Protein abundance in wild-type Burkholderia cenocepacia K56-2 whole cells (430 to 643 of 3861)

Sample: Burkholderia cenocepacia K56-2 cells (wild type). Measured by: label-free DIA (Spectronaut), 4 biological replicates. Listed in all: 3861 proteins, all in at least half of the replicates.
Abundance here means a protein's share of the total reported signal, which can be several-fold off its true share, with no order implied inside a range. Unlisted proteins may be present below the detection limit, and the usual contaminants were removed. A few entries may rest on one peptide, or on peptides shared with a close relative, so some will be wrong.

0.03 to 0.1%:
{"gene_or_accession": 443590977, "name": "glutamate-5-semialdehyde dehydrogenase"}
{"gene_or_accession": 443592720, "name": "DNA polymerase III, beta subunit"}
{"gene_or_accession": 443594273, "name": "ribonuclease E/G family protein, partial"}
{"gene_or_accession": 443594659, "name": "phosphoribosyl transferase domain protein"}
{"gene_or_accession": 443598012, "name": "DJ-1/PfpI family protein, partial"}
{"gene_or_accession": 443598211, "name": "response regulator receiver domain protein"}
{"gene_or_accession": 443599336, "name": "NADH oxidoreductase (quinone), F subunit"}
{"gene_or_accession": "adc", "name": "Acetoacetate decarboxylase"}
{"gene_or_accession": "argH", "name": "Argininosuccinate lyase"}
{"gene_or_accession": "aroB", "name": "3-dehydroquinate synthase"}
{"gene_or_accession": "B4E590", "name": "phosphate acetyl/butyryl transferase"}
{"gene_or_accession": "B4E596", "name": "transcriptional regulator, TetR family"}
{"gene_or_accession": "B4E5F0", "name": "transcription elongation factor GreA"}
{"gene_or_accession": "B4E5G7", "name": "phosphohistidine phosphatase SixA"}
{"gene_or_accession": "B4E5H4", "name": "aldose 1-epimerase"}
{"gene_or_accession": "B4E5M5", "name": "NAD(P)H quinone oxidoreductase, PIG3 family"}
{"gene_or_accession": "B4E5R7", "name": "phosphoribosylamine--glycine ligase"}
{"gene_or_accession": "B4E5T0", "name": "orotidine 5'-phosphate decarboxylase"}
{"gene_or_accession": "B4E5V5", "name": "carbohydrate kinase, PfkB family"}
{"gene_or_accession": "B4E5V7", "name": "histone H1-like nucleoprotein HC2"}
{"gene_or_accession": "B4E645", "name": "scavenger mRNA decapping enzyme"}
{"gene_or_accession": "B4E650", "name": "dinuclear metal center protein, YbgI family"}
{"gene_or_accession": "B4E655", "name": "GroES-like protein"}
{"gene_or_accession": "B4E6E6", "name": "intracellular poly[D(-)-3-hydroxybutyrate] depolymerase"}
{"gene_or_accession": "B4E6R4", "name": "type VI secretion protein, EvpB/VC_A0108 family"}
{"gene_or_accession": "B4E6W0", "name": "GTP-binding protein YchF"}
{"gene_or_accession": "B4E6W1", "name": "ubiquinone biosynthesis hydroxylase, UbiH/UbiF/VisC/COQ6 family"}
{"gene_or_accession": "B4E6W2", "name": "disulfide bond isomerase protein, N-terminal domain protein"}
{"gene_or_accession": "B4E6X8", "name": "glutamine--tRNA ligase"}
{"gene_or_accession": "B4E709", "name": "response regulator receiver domain protein"}
{"gene_or_accession": "B4E714", "name": "valine--tRNA ligase"}
{"gene_or_accession": "B4E730", "name": "KR domain protein"}
{"gene_or_accession": "B4E797", "name": "general secretion pathway protein G"}
{"gene_or_accession": "B4E7A7", "name": "indole-3-glycerol phosphate synthase"}
{"gene_or_accession": "B4E7C9", "name": "DNA gyrase, B subunit"}
{"gene_or_accession": "B4E7H4", "name": "KR domain protein"}
{"gene_or_accession": "B4E7I4", "name": "endoribonuclease L-PSP"}
{"gene_or_accession": "B4E826", "name": "type II/IV secretion system protein"}
{"gene_or_accession": "B4E8D9", "name": "OmpA family protein"}
{"gene_or_accession": "B4E8G0", "name": "cell division protein ZapA"}
{"gene_or_accession": "B4E8J8", "name": "transglycosylase SLT domain protein"}
{"gene_or_accession": "B4E8U8", "name": "efflux transporter, outer membrane factor lipoprotein, NodT family"}
{"gene_or_accession": "B4E8X3", "name": "CDP-6-deoxy-delta-3,4-glucoseen reductase"}
{"gene_or_accession": "B4E8X4", "name": "transaminase, acetylornithine/succinylornithine family"}
{"gene_or_accession": "B4E9I4", "name": "peptide-methionine (S)-S-oxide reductase"}
{"gene_or_accession": "B4E9I8", "name": "transcriptional regulator, AsnC family"}
{"gene_or_accession": "B4E9N6", "name": "FAH family protein"}
{"gene_or_accession": "B4E9X9", "name": "Exported protein"}
{"gene_or_accession": "B4EA00", "name": "S-formylglutathione hydrolase"}
{"gene_or_accession": "B4EA31", "name": "methionine aminopeptidase, type I"}
{"gene_or_accession": "B4EA43", "name": "glycosyl hydrolase family 3, N-terminal domain protein"}
{"gene_or_accession": "B4EA74", "name": "cytochrome c oxidase, subunit II"}
{"gene_or_accession": "B4EAF9", "name": "polyhydroxyalkanoate synthesis repressor PhaR"}
{"gene_or_accession": "B4EAG2", "name": "poly-beta-hydroxybutyrate polymerase"}
{"gene_or_accession": "B4EAG5", "name": "outer membrane assembly lipoprotein YfiO"}
{"gene_or_accession": "B4EAI4", "name": "3-oxoacyl-[acyl-carrier-protein] reductase"}
{"gene_or_accession": "B4EAM0", "name": "thymidylate synthase"}
{"gene_or_accession": "B4EAP8", "name": "cytochrome D ubiquinol oxidase, subunit I"}
{"gene_or_accession": "B4EAS8", "name": "3-deoxy-D-manno-octulosonate 8-phosphate phosphatase, YrbI family"}
{"gene_or_accession": "B4EAW6", "name": "outer membrane assembly lipoprotein YfgL"}
{"gene_or_accession": "B4EB93", "name": "membrane alanyl aminopeptidase"}
{"gene_or_accession": "B4EBB4", "name": "intracellular protease, PfpI family"}
{"gene_or_accession": "B4EBB8", "name": "putative endoribonuclease L-PSP"}
{"gene_or_accession": "B4EBD7", "name": "acetyl-CoA C-acetyltransferase"}
{"gene_or_accession": "B4EBE6", "name": "PPIC-type PPIASE domain protein"}
{"gene_or_accession": "B4EBI4", "name": "PF04366 family protein"}
{"gene_or_accession": "B4EBJ9", "name": "stress responsive A/B barrel domain protein"}
{"gene_or_accession": "B4EBM0", "name": "PPIC-type PPIASE domain protein"}
{"gene_or_accession": "B4EBP6", "name": "guanylate kinase"}
{"gene_or_accession": "B4EBR9", "name": "thioredoxin-disulfide reductase"}
{"gene_or_accession": "B4EBT7", "name": "3,4-dihydroxy-2-butanone-4-phosphate synthase"}
{"gene_or_accession": "B4EBV6", "name": "glycerol-3-phosphate dehydrogenase"}
{"gene_or_accession": "B4ECB8", "name": "rhodanese-like protein"}
{"gene_or_accession": "B4ECE9", "name": "DegT/DnrJ/EryC1/StrS aminotransferase family protein"}
{"gene_or_accession": "B4ECM9", "name": "UMP kinase"}
{"gene_or_accession": "B4ECT1", "name": "phosphoribosyl transferase domain protein"}
{"gene_or_accession": "B4ED07", "name": "dihydrodipicolinate reductase-like domain protein"}
{"gene_or_accession": "B4ED08", "name": "NYN domain protein"}
{"gene_or_accession": "B4ED85", "name": "peptidyl-prolyl cis-trans isomerase, FKBP-type"}
{"gene_or_accession": "B4ED91", "name": "tryptophan--tRNA ligase"}
{"gene_or_accession": "B4EDK2", "name": "response regulator receiver domain protein"}
{"gene_or_accession": "B4EDT3", "name": "transcriptional regulator, IclR family, C-terminal domain protein"}
{"gene_or_accession": "B4EDV5", "name": "molybdopterin-binding domain protein"}
{"gene_or_accession": "B4EDW6", "name": "putative aminotransferase"}
{"gene_or_accession": "B4EE03", "name": "TldD/PmbA family protein"}
{"gene_or_accession": "B4EE52", "name": "glutathione S-transferase, N-terminal domain protein"}
{"gene_or_accession": "B4EE57", "name": "methyltransferase CheR, SAM binding domain protein"}
{"gene_or_accession": "B4EE72", "name": "methylenetetrahydrofolate reductase (NAD(P)H)"}
{"gene_or_accession": "B4EEH2", "name": "3-hydroxyacyl-CoA dehydrogenase, NAD binding domain protein"}
{"gene_or_accession": "B4EEI7", "name": "glutathione S-transferase domain protein"}
{"gene_or_accession": "B4EEJ7", "name": "carbamoyl-phosphate synthase, small subunit"}
{"gene_or_accession": "B4EEP3", "name": "3-hydroxybutyrate dehydrogenase, partial"}
{"gene_or_accession": "B4EEQ9", "name": "putative glutathione S-transferase"}
{"gene_or_accession": "B4EEW0", "name": "rare lipoprotein B family protein"}
{"gene_or_accession": "B4EF00", "name": "lysine-arginine-ornithine-binding periplasmic protein"}
{"gene_or_accession": "B4EFB6", "name": "flavinator of succinate dehydrogenase"}
{"gene_or_accession": "B4EFJ3", "name": "3-isopropylmalate dehydratase, small subunit"}
{"gene_or_accession": "B4EFJ4", "name": "3-isopropylmalate dehydrogenase"}
{"gene_or_accession": "B4EFU6", "name": "peptidase dimerization domain protein"}
{"gene_or_accession": "B4EFW4", "name": "Major surface protein 3"}
{"gene_or_accession": "B4EG92", "name": "Orn/Lys/Arg decarboxylase, major domain protein"}
{"gene_or_accession": "B4EGE1", "name": "PF07369 family protein"}
{"gene_or_accession": "B4EHC6", "name": "MobA-like NTP transferase domain protein"}
{"gene_or_accession": "B4EHT3", "name": "ABC transporter, substrate-binding protein, family 5"}
{"gene_or_accession": "B4EIA2", "name": "universal stress family protein"}
{"gene_or_accession": "B4EIB2", "name": "beta-Casp domain protein"}
{"gene_or_accession": "B4EIP3", "name": "serine carboxypeptidase"}
{"gene_or_accession": "B4EIP4", "name": "pro-kumamolisin, activation domain protein"}
{"gene_or_accession": "B4EIW2", "name": "PF10084 family protein"}
{"gene_or_accession": "B4EJM8", "name": "antibiotic biosynthesis monooxygenase"}
{"gene_or_accession": "B4EJP2", "name": "peptidoglycan-associated lipoprotein"}
{"gene_or_accession": "B4EJY7", "name": "periplasmic binding protein and sugar binding domain of the LacI family protein"}
{"gene_or_accession": "B4EK06", "name": "CsbD-like protein"}
{"gene_or_accession": "B4EKA5", "name": "succinylglutamate desuccinylase/aspartoacylase family protein"}
{"gene_or_accession": "B4EMM0", "name": "aldehyde dehydrogenase (NAD) family protein"}
{"gene_or_accession": "B4EMP5", "name": "PF04366 family protein"}
{"gene_or_accession": "B4EP02", "name": "acetyl-CoA C-acetyltransferase"}
{"gene_or_accession": "B4EPN5", "name": "H-NS histone family protein"}
{"gene_or_accession": "B4EPX1", "name": "taurine catabolism dioxygenase, TauD/TfdA family"}
{"gene_or_accession": "B4EPX7", "name": "pyridoxal-dependent decarboxylase, pyridoxal-binding domain protein"}
{"gene_or_accession": "B4EPX8", "name": "3-oxoacyl-[acyl-carrier-protein (ACP)] synthase III"}
{"gene_or_accession": "B4EQM2", "name": "NUDIX domain protein"}
{"gene_or_accession": "BCAL0503", "name": "Putative cobalamin synthesis protein"}
{"gene_or_accession": "BCAL1249", "name": "Putative PHB depolymerase"}
{"gene_or_accession": "BCAL1468", "name": "Putative electron transport protein"}
{"gene_or_accession": "BCAL1504", "name": "Pseudouridine synthase"}
{"gene_or_accession": "BCAL1937", "name": "Putative phosphorous metabolism-related protein"}
{"gene_or_accession": "BCAM0900", "name": "Putative exported protein"}
{"gene_or_accession": "BCAS0763", "name": "Putative dienelactone hydrolase family protein"}
{"gene_or_accession": "BceJ2315_08000", "name": "Nucleotide-binding protein BceJ2315_08000"}
{"gene_or_accession": "BceJ2315_20370", "name": "Putative phosphoenolpyruvate synthase regulatory protein"}
{"gene_or_accession": "BceJ2315_27070", "name": "Nucleotide-binding protein BceJ2315_27070"}
{"gene_or_accession": "dadA", "name": "D-amino acid dehydrogenase"}
{"gene_or_accession": "dnaJ", "name": "Chaperone protein DnaJ"}
{"gene_or_accession": "dxs", "name": "1-deoxy-D-xylulose-5-phosphate synthase"}
{"gene_or_accession": "gatB", "name": "Aspartyl/glutamyl-tRNA(Asn/Gln) amidotransferase subunit B"}
{"gene_or_accession": "hemE", "name": "Uroporphyrinogen decarboxylase"}
{"gene_or_accession": "hisH", "name": "Imidazole glycerol phosphate synthase subunit HisH"}
{"gene_or_accession": "hslV", "name": "ATP-dependent protease subunit HslV"}
{"gene_or_accession": "ispE", "name": "4-diphosphocytidyl-2-C-methyl-D-erythritol kinase"}
{"gene_or_accession": "kdsA", "name": "2-dehydro-3-deoxyphosphooctonate aldolase"}
{"gene_or_accession": "pgi", "name": "Glucose-6-phosphate isomerase"}
{"gene_or_accession": "prmA", "name": "Ribosomal protein L11 methyltransferase"}
{"gene_or_accession": "rpsT", "name": "Small ribosomal subunit protein bS20"}
{"gene_or_accession": "secA", "name": "Protein translocase subunit SecA"}
{"gene_or_accession": "tar", "name": "Methyl-accepting chemotaxis protein"}
{"gene_or_accession": "tatA", "name": "Sec-independent protein translocase protein TatA"}
{"gene_or_accession": "tdh", "name": "L-threonine 3-dehydrogenase"}
{"gene_or_accession": "thrS", "name": "Threonine--tRNA ligase"}

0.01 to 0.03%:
{"id": 443591938, "description": "LysR substrate binding domain protein"}
{"id": 443593562, "description": "hypothetical protein BURCENK562V_B0326"}
{"id": 443596987, "description": "hypothetical protein BURCENK562V_2621"}
{"id": 443603650, "description": "KR domain protein"}
{"id": "afcA", "description": "Putative AMP-dependent synthetase"}
{"id": "B4E564", "description": "response regulator receiver domain protein"}
{"id": "B4E5W8", "description": "CNP1-like family protein"}
{"id": "B4E6N5", "description": "flagellar motor switch protein FliN"}
{"id": "B4E6R0", "description": "type VI secretion protein, VC_A0114 family"}
{"id": "B4E6V9", "description": "metallo-beta-lactamase domain protein"}
{"id": "B4E7B7", "description": "phenylacetate degradation enoyl-CoA hydratase PaaB"}
{"id": "B4E7J7", "description": "NlpB/DapX lipoprotein domain protein"}
{"id": "B4E7J8", "description": "antibiotic biosynthesis monooxygenase"}
{"id": "B4E7U5", "description": "response regulator receiver domain protein"}
{"id": "B4E8D5", "description": "Orn/Lys/Arg decarboxylase, major domain protein"}
{"id": "B4E8E3", "description": "PF11943 family protein"}
{"id": "B4E8M6", "description": "gram-negative porin"}
{"id": "B4E8S1", "description": "universal stress family protein"}
{"id": "B4E9C1", "description": "carbohydrate-binding domain protein"}
{"id": "B4EA01", "description": "S-(hydroxymethyl)glutathione dehydrogenase/class III alcohol dehydrogenase"}
{"id": "B4EA12", "description": "Exported protein"}
{"id": "B4EA21", "description": "phosphoribosylaminoimidazole carboxylase, catalytic subunit"}
{"id": "B4EA87", "description": "methyl-accepting chemotaxis protein signaling domain protein"}
{"id": "B4EAI5", "description": "[acyl-carrier-protein] S-malonyltransferase"}
{"id": "B4EAJ4", "description": "haloacid dehalogenase-like hydrolase"}
{"id": "B4EAK3", "description": "NADP oxidoreductase coenzyme F420-dependent"}
{"id": "B4EAQ1", "description": "lipid A 3-O-deacylase"}
{"id": "B4EB31", "description": "lytic murein transglycosylase B"}
{"id": "B4EBC9", "description": "zinc ribbon domain protein, partial"}
{"id": "B4EBF0", "description": "lactoylglutathione lyase"}
{"id": "B4EBT4", "description": "riboflavin biosynthesis protein RibD"}
{"id": "B4EBT5", "description": "riboflavin synthase, alpha subunit"}
{"id": "B4EC70", "description": "inosine-5'-monophosphate dehydrogenase"}
{"id": "B4ECQ0", "description": "alanine racemase"}
{"id": "B4ECR4", "description": "AIG2-like family protein"}
{"id": "B4ECZ6", "description": "arginine/ornithine succinyltransferase, alpha subunit"}
{"id": "B4ED98", "description": "chaperonin HslO"}
{"id": "B4EEM3", "description": "acetate--CoA ligase"}
{"id": "B4EER7", "description": "NUDIX domain protein"}
{"id": "B4EET8", "description": "OsmC-like protein"}
{"id": "B4EEX9", "description": "glyoxalase-like domain protein"}
{"id": "B4EF24", "description": "L-serine ammonia-lyase"}
{"id": "B4EF93", "description": "putative TonB-dependent copper receptor"}
{"id": "B4EFK8", "description": "O-succinylhomoserine sulfhydrylase"}
{"id": "B4EGI3", "description": "3-oxoadipate CoA-transferase subunit B"}
{"id": "B4EHE1", "description": "dihydroxy-acid dehydratase"}
{"id": "B4EJU9", "description": "glucose-6-phosphate dehydrogenase"}
{"id": "B4EKA4", "description": "lysine-arginine-ornithine-binding periplasmic protein"}
{"id": "B4EKC7", "description": "scavenger mRNA decapping enzyme"}
{"id": "B4EM61", "description": "lysine-arginine-ornithine-binding periplasmic protein"}
{"id": "B4EN22", "description": "DNA-directed DNA polymerase"}
{"id": "B4EPH5", "description": "FAD linked oxidase, C-terminal domain protein"}
{"id": "BCAL0211", "description": "DUF1835 domain-containing protein"}
{"id": "BCAL1034", "description": "SCO1/SenC family protein"}
{"id": "BCAL3228", "description": "Uncharacterized protein"}
{"id": "BCAM0512", "description": "Putative aminotransferase"}
{"id": "BCAM1779", "description": "Beta-lactamase"}
{"id": "BCAM2688", "description": "Putative isomerase"}
{"id": "cblR", "description": "Two-component regulatory system, response regulator protein"}
{"id": "coq7", "description": "3-demethoxyubiquinol 3-hydroxylase"}
{"id": "cyaY", "description": "Iron-sulfur cluster assembly protein CyaY"}
{"id": "kynA", "description": "Tryptophan 2,3-dioxygenase"}
{"id": "leuS", "description": "Leucine--tRNA ligase"}
{"id": "murC", "description": "UDP-N-acetylmuramate--L-alanine ligase"}
{"id": "recA", "description": "Protein RecA"}